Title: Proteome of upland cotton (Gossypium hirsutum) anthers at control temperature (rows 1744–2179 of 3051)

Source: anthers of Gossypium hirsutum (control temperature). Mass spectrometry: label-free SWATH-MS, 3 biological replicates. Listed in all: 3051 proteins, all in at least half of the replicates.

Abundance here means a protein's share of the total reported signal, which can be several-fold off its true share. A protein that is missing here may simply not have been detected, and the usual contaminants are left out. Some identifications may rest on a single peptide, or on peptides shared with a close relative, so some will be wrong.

Id,Description,Abundance (ppm)
LOC107936846,Cullin-1,59
LOC107915169,NADH dehydrogenase [ubiquinone] 1 alpha subcomplex subunit 6,59
LOC107896697,Peroxisomal fatty acid beta-oxidation multifunctional protein MFP2,58
LOC107957225,Protein YIF1B,58
LOC107897815,oxoglutarate dehydrogenase (succinyl-transferring),58
LOC107895146,Uncharacterized protein isoform X1,58
LOC107947354,BAG family molecular chaperone regulator 7,58
LOC107924587,Uncharacterized protein isoform X1,58
LOC107905795,PHD finger protein ALFIN-LIKE,58
A0A1U8MLN3,,58
LOC107959339,Macro domain-containing protein VPA0103,58
LOC107892117,GDSL esterase/lipase At5g33370,58
LOC107939403,Ubiquitin domain-containing protein DSK2b,58
LOC107942363,Glycosyltransferase,58
A0A1U8HPR0,,58
LOC107911648,60S ribosomal protein L30,58
A0A1U8Q015,,57
LOC107951042,Conserved oligomeric Golgi complex subunit 4,57
A0A1U8NDC3,,57
LOC107928242,(S)-ureidoglycine aminohydrolase cupin domain-containing protein,57
LOC107961868,Acyl carrier protein,57
LOC107910233,Uncharacterized protein LOC107910233 isoform X1,57
LOC107959735,"DEAD-box ATP-dependent RNA helicase 53, mitochondrial",57
LOC107948994,"Protein THYLAKOID FORMATION1, chloroplastic",57
A0A1U8LIZ9,,57
LOC107906729,Beta-galactosidase,57
LOC107901650,ER membrane protein complex subunit 4,57
LOC107887632,Acyl-CoA-binding domain-containing protein 4,57
LOC107914346,50S ribosomal protein L7/L12,57
LOC107949222,Ankyrin repeat domain-containing protein 2A,57
LOC107936091,Huntingtin-interacting protein K,56
LOC107947149,SKP1-like protein,56
LOC107958560,RuBisCO large subunit-binding protein subunit alpha,56
LOC107905325,Carbonic anhydrase,56
SnRK1alpha,non-specific serine/threonine protein kinase,56
LOC107959621,3-methyl-2-oxobutanoate dehydrogenase (2-methylpropanoyl-transferring),56
LOC107922638,14-3-3-like protein,56
LOC107924314,dihydroorotase,56
LOC107889711,inorganic diphosphatase,56
LOC107920179,KH domain-containing protein At4g18375-like,56
LOC107915027,Mitochondrial import inner membrane translocase subunit Tim21,56
LOC107949841,Hypersensitive-induced response protein 1-like,56
LOC107918454,Chalcone-flavonone isomerase family protein,56
LOC107904104,60S ribosomal protein L35-like,56
LOC107944317,Nuclear transcription factor Y subunit C-1,56
LOC107906174,E3 UFM1-protein ligase 1 homolog isoform X1,56
LOC107899636,"29 kDa ribonucleoprotein A, chloroplastic-like",56
LOC107928335,Nascent polypeptide-associated complex subunit beta,55
A0A1U8NZL7,,55
LOC107954857,2-oxoglutarate-dependent dioxygenase DAO,55
LOC107929148,Protein RNA-directed DNA methylation 3-like,55
LOC107924383,UBA domain-containing protein,55
A0A1U8M2Z4,,55
LOC107935333,"Uncharacterized protein At2g39795, mitochondrial",55
LOC107940993,Heat shock factor-binding protein isoform X1,55
LOC107922793,V-type proton ATPase subunit C,55
LOC107933096,Glucose-6-phosphate 1-dehydrogenase,55
LOC107942828,DUF21 domain-containing protein At4g14240,55
LOC107937079,ERBB-3 BINDING PROTEIN 1,55
LOC107943445,"Coiled-coil-helix-coiled-coil-helix domain-containing protein 3, mitochondrial-like",55
A0A1U8PHS4,,55
LOC107949282,Uncharacterized protein isoform X1,55
LOC107943099,"Nudix hydrolase 26, chloroplastic isoform X1",55
LOC107928028,Probable carboxylesterase 15,55
NiR,"Ferredoxin--nitrite reductase, chloroplastic",55
PK1,Pyruvate kinase,55
LOC107925511,Complex III subunit 9,55
LOC107959185,Villin-1-like,54
LOC107923386,Ras-related protein RABD2a,54
LOC107954750,indole-3-glycerol-phosphate synthase,54
LOC107933487,AP-4 complex subunit epsilon,54
LOC107949107,Small nuclear ribonucleoprotein Sm D1,54
A0A1U8PLK4,,54
LOC107953913,fructokinase,54
LOC107924291,L-dopachrome isomerase,54
LOC107923196,Desiccation-related protein PCC13-62,54
LOC107927517,60S ribosomal protein L5 isoform X2,53
LOC107946550,Nuclear transport factor 2 isoform X3,53
LOC107951259,Eukaryotic translation initiation factor 5A,53
LOC107936049,Heat shock 70 kDa protein,53
A0A1U8MQK7,,53
LOC107920771,Subtilisin-like protease SBT3.17,53
LOC107897922,NADH dehydrogenase [ubiquinone] 1 beta subcomplex subunit 10-B-like,53
LOC107908889,Probable cysteine protease RD21B,53
LOC107926618,Methyltransferase,53
LOC107900905,Uncharacterized protein isoform X1,53
A0A1U8NX05,,53
LOC107945213,ABC-type xenobiotic transporter,53
AOC3,allene-oxide cyclase,52
A0A1U8PSY3,,52
LOC107924242,Uncharacterized protein At1g03900 isoform X2,52
LOC107949050,Outer envelope protein 61,52
LOC107951361,"Membrane-associated 30 kDa protein, chloroplastic",52
LOC107957991,ADP-ribosylation factor GTPase-activating protein AGD7,52
LOC107929141,Uncharacterized protein,52
LOC107893315,Profilin,52
LOC107947330,Pyruvate kinase,52
LOC107908815,Coatomer subunit alpha,52
LOC107949457,"Iron-sulfur assembly protein IscA-like 2, mitochondrial",52
LOC107950582,Pre-mRNA-splicing factor ISY1 homolog,52
LOC107910166,COP9 signalosome complex subunit 4,52
LOC107895022,Tubulin-folding cofactor B,52
LOC107954318,"Rhodanese-like/PpiC domain-containing protein 12, chloroplastic isoform X3",52
LOC107895269,Proton pump-interactor 1,52
LOC107928143,Peptidyl-prolyl cis-trans isomerase,51
LOC107947200,Probable 6-phosphogluconolactonase,51
LOC107920751,GDSL esterase/lipase CPRD49,51
A0A1U8KSA8,,51
LOC107922257,AT-rich interactive domain-containing protein 5 isoform X1,51
LOC107908706,60S acidic ribosomal protein P2A,51
LOC107925085,"Vacuolar protein sorting-associated protein 54, chloroplastic",51
LOC107957621,Large proline-rich protein BAG6 isoform X1,51
LOC107910685,"1,4-alpha-glucan branching enzyme",51
LOC107947000,Plant UBX domain-containing protein 8,51
LOC107924640,Phenylacetaldehyde reductase,51
LOC107918069,MFP1 attachment factor 1,51
D2D2Z5,fructokinase,51
A0A1U8LXQ6,,51
LOC107909453,"Ribosome-binding factor PSRP1, chloroplastic",51
LOC107939206,Uncharacterized protein isoform X2,51
A0A1U8JFL1,,51
LOC107916423,Ras-related protein RHN1,51
LOC107947153,MYG1 protein,51
LOC107935985,"Protein FATTY ACID EXPORT 3, chloroplastic isoform X1",51
LOC107896511,Monocopper oxidase-like protein SKU5,51
LOC107949601,"glutamate-1-semialdehyde 2,1-aminomutase",51
LOC107924447,AT-hook motif nuclear-localized protein,50
LOC107924208,Glycosyltransferase,50
LOC107927802,glutathione transferase,50
LOC107960281,Translation initiation factor eIF2B subunit alpha,50
LOC107926072,Altered inheritance of mitochondria protein 32-like,50
LOC107928094,"UDP-glucose 4,6-dehydratase",50
LOC107956470,Methyltransferase,50
LOC107915794,Glycine-rich RNA-binding protein RZ1C,50
LOC107896446,Annexin,50
PME31,Pectinesterase,50
A0A1U8NXH2,,50
LOC107920036,Purple acid phosphatase,50
LOC107945975,Uncharacterized protein,50
LOC107908940,GTP cyclohydrolase II,50
LOC107924399,Vacuolar protein sorting-associated protein 35,50
LOC107933011,3-hydroxyisobutyryl-CoA hydrolase,50
A0A1U8KIE1,,50
LOC107955282,"Chloroplastic group IIB intron splicing facilitator CRS2-B, chloroplastic",50
LOC107958363,Subtilisin-like protease SBT1.4,50
LOC107932068,cytidine deaminase,50
pldd,Phospholipase D,50
LOC107934027,Villin-2,49
LOC107943849,Dirigent protein,49
LOC107899167,Flowering locus K homology domain isoform X2,49
LOC107893304,Uncharacterized protein LOC107893304,49
LOC107933838,Probable nucleolar protein 5-2,49
LOC107888996,Protein GID8 homolog isoform X1,49
LOC107955304,indole-3-glycerol-phosphate synthase,49
LOC107923904,Serine/threonine-protein phosphatase 2A 65 kDa regulatory subunit A beta isoform,49
LOC107933119,Peptidyl-prolyl cis-trans isomerase,49
LOC107957509,Uncharacterized oxidoreductase At4g09670,48
LOC107952725,Mitochondrial import receptor subunit TOM9-2,48
LOC107949095,Coatomer subunit alpha,48
LOC107915778,"Ribosomal protein S1, mitochondrial",48
A0A1U8KLK7,,48
LOC107909030,Nicotinamidase 2,48
LOC107912810,"Naringenin,2-oxoglutarate 3-dioxygenase",48
LOC107925362,Ribonuclease P protein subunit p25-like protein isoform X3,48
LOC107889333,G-rich sequence factor 1 isoform X2,48
LOC107908923,Dynamin-related protein 3A,48
LOC107899067,"Single-stranded DNA-binding protein, mitochondrial isoform X2",48
LOC107943927,Cytochrome c oxidase subunit 6b-1,48
LOC107957964,LOW QUALITY PROTEIN: 60S ribosomal protein L4,47
LOC107917888,Aldehyde dehydrogenase,47
LOC107963874,60S ribosomal protein L12-3,47
LOC107889656,Oxysterol-binding protein-related protein 3A,47
LOC107907001,Uncharacterized protein isoform X1,47
LOC107889097,Ubiquitin carboxyl-terminal hydrolase,47
LOC107891361,Trafficking protein particle complex subunit,47
LOC107894773,ribose-5-phosphate isomerase,47
LOC107936772,low-specificity L-threonine aldolase,47
LOC107940325,26S proteasome non-ATPase regulatory subunit 14 homolog,47
LOC107924203,Cytochrome b5,47
LOC107920341,Serine/arginine-rich splicing factor SC35,47
LOC107926542,"50S ribosomal protein L12, chloroplastic",47
LOC107947460,Protein EXORDIUM-like 4,47
LOC107891758,Splicing factor SF3a60 homolog,47
LOC107904578,UBA domain-containing protein,46
LOC107890586,Inosine triphosphate pyrophosphatase,46
LOC107940210,Probable aspartyl aminopeptidase,46
LOC107954580,Proteasome subunit beta,46
LOC107899755,Annexin,46
LOC107948788,Protein DJ-1 homolog B,46
LOC107897202,Pyridoxal 5'-phosphate synthase-like subunit PDX1.2,46
A0A1U8NTM9,,46
LOC107942461,Uncharacterized protein At2g34160-like,46
LOC107924346,Cytochrome b561 and DOMON domain-containing protein,46
LOC107916855,Uncharacterized protein,46
LOC107931601,hydroxyacylglutathione hydrolase,46
LOC107914005,Prefoldin subunit 6,46
LOC107952892,Uncharacterized protein At1g03900,46
LOC107905012,"Long chain acyl-CoA synthetase 9, chloroplastic",46
LOC107927580,glutamate--tRNA ligase,46
LOC107912906,Protein-lysine N-methyltransferase LOC107912906,45
LOC107958964,ER membrane protein complex subunit 4,45
LOC107942329,L-aspartate oxidase,45
LOC107958770,threonine synthase,45
LOC107937997,"Succinate dehydrogenase assembly factor 2, mitochondrial",45
A0A1U8PJ06,,45
LOC107951869,Serine-threonine kinase receptor-associated protein,45
A0A1U8K950,,45
LOC107928218,Uncharacterized protein LOC107925677,45
LOC107928896,Bifunctional dihydrofolate reductase-thymidylate synthase,45
LOC107917862,"Multiple organellar RNA editing factor 8, chloroplastic/mitochondrial",45
A0A1U8MRN1,,45
LOC107898806,Cell division cycle protein 48 homolog,45
A0A1U8JFF5,,45
LOC107889047,"Acetylornithine aminotransferase, mitochondrial",44
LOC107944132,Glucose-1-phosphate adenylyltransferase,44
LOC107925529,Secoisolariciresinol dehydrogenase,44
LOC107949794,"Uncharacterized protein At2g39795, mitochondrial",44
LOC107957957,Dihydroflavonol 4-reductase,44
LOC107948609,ribose-phosphate diphosphokinase,44
LOC107948887,Hsp70 nucleotide exchange factor fes1,44
LOC107920746,Eukaryotic translation initiation factor NCBP,44
LOC107922592,"Probable ATP synthase 24 kDa subunit, mitochondrial",44
LOC107888291,"glucan endo-1,3-beta-D-glucosidase",44
LOC107916439,Uncharacterized protein isoform X2,44
LOC107945393,"Enoyl-[acyl-carrier-protein] reductase [NADH], chloroplastic",44
LOC107934288,Eukaryotic translation initiation factor 3 subunit D,44
LOC107961710,peptidylprolyl isomerase,44
LOC107894206,Histone H2A,44
LOC107888387,Transmembrane 9 superfamily member,44
LOC107958263,"UPF0051 protein ABCI8, chloroplastic",44
LOC107926417,Pectinesterase,44
LOC107939818,Calnexin homolog,43
LOC107959892,Spliceosome-associated protein 130 A,43
LOC107932741,Sulfotransferase,43
LOC107907130,Glycylpeptide N-tetradecanoyltransferase,43
A0A1U8NP17,,43
LOC107962028,peptidylprolyl isomerase,43
LOC107894021,Pyruvate kinase,43
LOC107891559,ERBB-3 BINDING PROTEIN 1,43
LOC107959636,N-acetyl-D-glucosamine kinase,43
LOC107953595,Calnexin homolog,43
LOC107897809,21 kDa seed protein,43
LOC107901141,60S ribosomal protein L31-like,43
LOC107915772,Pyruvate kinase,43
LOC107926628,Xaa-Pro aminopeptidase,43
LOC107941400,"UPF0603 protein At1g54780, chloroplastic",42
LOC107907359,60S acidic ribosomal protein P3,42
LOC107891745,KH domain-containing protein At4g18375 isoform X2,42
LOC107938962,BAG family molecular chaperone regulator 4 isoform X1,42
LOC107897388,Protein FLX-like 3,42
LOC107933996,Transmembrane 9 superfamily member,42
LOC107893468,Transmembrane 9 superfamily member,42
LOC107901343,ATPase family AAA domain-containing protein 3C,42
LOC107901760,Hypoxanthine phosphoribosyltransferase,42
LOC107915439,coproporphyrinogen oxidase,42
A0A1U8PKB0,,42
LOC107899069,Eukaryotic translation initiation factor 3 subunit A,42
AT1,AT-hook motif nuclear-localized protein,42
LOC107920680,"Protein FMP32, mitochondrial",41
LOC107919902,Uclacyanin-3,41
LOC107947223,LOW QUALITY PROTEIN: probable mannitol dehydrogenase,41
A0A1U8N4X3,,41
LOC107913502,aspartate-semialdehyde dehydrogenase,41
LOC107914790,phenylalanine--tRNA ligase,41
A0A1U8N6U4,,41
LOC107962001,Aminomethyltransferase,41
LOC107928528,Protein FAM136A,41
A0A1U8KD24,,41
LOC107902325,60S ribosomal protein L13a-4,41
LOC107945586,"Protein TRIGALACTOSYLDIACYLGLYCEROL 4, chloroplastic",41
LOC107949083,Translocon-associated protein subunit alpha,41
LOC107935105,Uncharacterized protein isoform X2,41
LOC107959747,ABC transporter B family member 27,41
LOC107922380,Farnesyl pyrophosphate synthase,41
LOC107911638,Annexin,41
LOC107953544,Mannose-1-phosphate guanyltransferase alpha,40
A0A1U8IF92,,40
LOC107938668,Huntingtin-interacting protein K,40
LOC107887405,Proteasome assembly chaperone 1,40
LOC107891528,"Uncharacterized protein At2g27730, mitochondrial",40
LTP8,Non-specific lipid-transfer protein,40
LOC107943502,La-related protein 1C,40
A0A1U8J9T6,,40
LOC107888950,dihydrolipoyl dehydrogenase,40
LOC107961265,Ribonuclease P protein subunit p25-like protein isoform X1,40
LOC107935704,DNA sliding clamp PCNA,40
LOC107920765,TraB domain-containing protein,40
LOC107905065,GEM-like protein 1,40
A0A1U8NUS7,,40
LOC107947110,Protein SEH1,40
LOC107913078,ATPase family AAA domain-containing protein 3C,40
LOC107903724,Protein DJ-1 homolog B,40
LOC107888994,Vacuolar protein sorting-associated protein 28 homolog,40
LOC107905293,DnaJ protein P58IPK homolog,40
LOC107932797,DNA-directed RNA polymerases II and IV subunit 5A,40
LOC107920292,Ankyrin repeat domain-containing protein 2B-like,40
LOC107897770,Caffeoylshikimate esterase isoform X2,39
LOC107916292,Aminoacyl tRNA synthase complex-interacting multifunctional protein 1 isoform X1,39
LOC107886195,Ras-related protein RABE1c,39
LOC107917778,60S ribosomal protein L36,39
LOC107925245,Ras-related protein RABA1f,39
LOC107907241,Probable inactive receptor kinase At2g26730,39
LOC107930299,Tropinone reductase-like 3,39
LOC107959626,Vacuolar protein sorting-associated protein 20 homolog 1,39
A0A1U8IUB5,,39
LOC107932150,Peptide-methionine (R)-S-oxide reductase,39
A0A1U8P5Y6,,39
A0A1U8HTD7,,39
LOC107907162,IAA-amino acid hydrolase ILR1-like 4,39
LOC107945246,Beta-catenin-like protein 1,39
LOC107893479,Coatomer subunit beta,39
LOC107932267,Saposin B-type domain-containing protein,39
LOC107908676,5'-methylthioadenosine/S-adenosylhomocysteine nucleosidase,39
LOC107951829,Protein SGT1 homolog,38
LOC107923382,Pyruvate dehydrogenase E1 component subunit alpha,38
LOC107923108,Probable methyltransferase PMT26,38
LOC107901344,Triphosphate tunnel metalloenzyme 3,38
LOC107934393,Major pollen allergen Ole e 10,38
A0A1U8NCB0,,38
LOC107952103,Proton pump-interactor 1 isoform X2,38
LOC107910679,Prostaglandin E synthase 2,38
A0A1U8NJ60,,38
LOC107933120,Protein tas,38
LOC107945993,Vacuolar protein sorting-associated protein 51 homolog,38
LOC107926738,GPI-anchor transamidase isoform X2,38
LOC107924095,Secretory carrier-associated membrane protein,38
LOC107913513,non-specific serine/threonine protein kinase,38
LOC107914359,"Protein CURVATURE THYLAKOID 1D, chloroplastic",38
LOC107908197,GDSL esterase/lipase At5g22810,38
LOC107930951,40S ribosomal protein S13,38
LOC107936317,Syntaxin-132,37
LOC107901137,60S ribosomal protein L28-2-like,37
A0A1U8NK33,,37
LOC107945773,Hexosyltransferase,37
LOC107906719,DNA damage-repair/toleration protein DRT100,37
LOC107938919,Glycosyltransferase,37
LOC107946337,Aconitate hydratase,37
A0A1U8PQC2,,37
A0A1U8I4C1,,37
LOC107924079,Hsp70-Hsp90 organizing protein 3,37
LOC107888331,Calreticulin,37
LOC107932668,"Protein FERTILITY RESTORER RF2, mitochondrial isoform X1",37
LOC107945507,RNA helicase,37
LOC107953478,phosphoserine phosphatase,37
LOC107925079,NADPH-dependent pterin aldehyde reductase,37
LOC107908662,Glycine-rich protein 2,37
LOC107942617,Small ribosomal subunit protein mS23,36
A0A1U8NUH8,,36
LOC107942969,NADH dehydrogenase [ubiquinone] 1 alpha subcomplex subunit 2,36
A0A1U8JMG7,,36
LOC107894720,Cysteine synthase,36
LOC107892035,40S ribosomal protein S7,36
LOC107915537,"6-phosphogluconate dehydrogenase, decarboxylating",36
A0A1U8IW34,,36
S4SGL9,,36
LOC107910005,Long-chain-fatty-acid--CoA ligase,36
LOC107929630,"10 kDa chaperonin 1, chloroplastic",36
LOC107939005,Protein disulfide-isomerase,36
LOC107949182,plant cystathionine gamma-synthase,36
LOC107919019,3-deoxy-8-phosphooctulonate synthase,36
LOC107910208,Cysteine proteinase 15A,36
LOC107938749,O-fucosyltransferase family protein,36
LOC107916863,Transmembrane protein 33 homolog,36
LOC107912149,"(+)-cis,trans-nepetalactol synthase NEPS2",36
LOC107946107,ATP-dependent Clp protease proteolytic subunit,35
LOC107957456,60S ribosomal protein L10,35
LOC107927941,5'-methylthioadenosine/S-adenosylhomocysteine nucleosidase,35
LOC107912370,60S ribosomal protein L22-2,35
LOC107930352,Berberine bridge enzyme-like 10,35
CBL3,Calcineurin B-like protein,35
LOC107895083,acetylglutamate kinase,35
LOC107914202,serine C-palmitoyltransferase,35
LOC107946517,Glycine-rich RNA-binding protein RZ1A,35
LOC107915277,RNA helicase,35
LOC107942800,L-ascorbate oxidase homolog,35
LOC107945092,non-specific serine/threonine protein kinase,35
LOC107924124,"Elongation factor G, chloroplastic",35
LOC107918407,Uncharacterized protein,35
LOC107923925,"Pentatricopeptide repeat-containing protein At3g49240, mitochondrial",34
LOC107928402,26S proteasome non-ATPase regulatory subunit 8 homolog A,34
LOC107937948,Two-on-two hemoglobin-3,34
LOC107938838,TBCC domain-containing protein 1,34
A0A1U8LAG4,,34
LOC107951863,Ubiquitin carboxyl-terminal hydrolase,34
LOC107897148,Protein maph-9,34
LOC107903622,Protein VAC14 homolog,34
LOC107954034,Fimbrin-5,34
Q6VAF4,Tubulin beta-9 chain,34
LOC107931906,SEC1 family transport protein SLY1,34
LOC107928675,14 kDa zinc-binding protein,34
LOC107957083,dihydroxy-acid dehydratase,34
LOC107943991,LOW QUALITY PROTEIN: probable aldo-keto reductase 1,34
LOC107945455,ABC transporter D family member 1,34
Q6RY01,UDP glucose pyrophosphorylase,34
LOC107925211,Monothiol glutaredoxin-S17,34
LOC107953429,Coatomer subunit gamma,34
LOC107885929,THO complex subunit 4A,34
LOC107926270,DUF7906 domain-containing protein,34
LOC107949044,mRNA-decapping enzyme-like protein isoform X2,33
LOC107958352,Developmentally-regulated G-protein 2,33
LOC107935816,"Adrenodoxin-like protein 2, mitochondrial",33
LOC107903462,Pyridoxal phosphate homeostasis protein,33
LOC107957810,Glucose-6-phosphate isomerase,33
AHAS,Acetolactate synthase,33
LOC107946067,U1 small nuclear ribonucleoprotein A-like,33
LOC107933567,Tobamovirus multiplication protein 2A,33
LOC107909217,NHP2-like protein 1,33
LOC107896736,Alpha-soluble NSF attachment protein,33
LOC107952120,RNA-binding protein Luc7-like 1 isoform X1,33
LOC107905948,Probable calcium-binding protein CML13,33
LOC107936009,4-coumarate--CoA ligase-like 7,33
LOC107928784,V-type proton ATPase subunit a,33
CCoAMOT2,Caffeoyl CoA O-methyltransferase 2,33
LOC107939288,50S ribosomal protein L7/L12,33
LOC107941127,"DNA repair RAD52-like protein 2, chloroplastic",33
A0A1U8PN64,,33
LOC107888813,60S ribosomal protein L6,33
LOC107955357,SUN domain-containing protein 1,33
LOC107950394,inositol-3-phosphate synthase,33
LOC107924599,Dolichyl-diphosphooligosaccharide--protein glycosyltransferase subunit 2,33
LOC107924177,Heat shock factor-binding protein,33
LOC107929064,Pectinesterase inhibitor domain-containing protein,33
LOC107905259,P-type Ca(2+) transporter,33
LOC107961923,Protein ILITYHIA,33
LOC107914565,Mitochondrial Rho GTPase,33
LOC107948544,Fructose-bisphosphate aldolase,33
A0A1U8L8P2,,33
LOC107926276,Polyadenylate-binding protein RBP45C,32
LOC107890357,"Carbamoyl phosphate synthase small chain, chloroplastic",32
LOC107894008,Damage-control phosphatase At2g17340 isoform X3,32
LOC107926357,Ribulose-phosphate 3-epimerase,32
LOC107889577,Secoisolariciresinol dehydrogenase,32
A0A1U8P4R8,,32
LOC107899466,Translin,32
LOC107895341,Far upstream element-binding protein 1,32
LOC107891966,Uncharacterized GPI-anchored protein At3g06035,32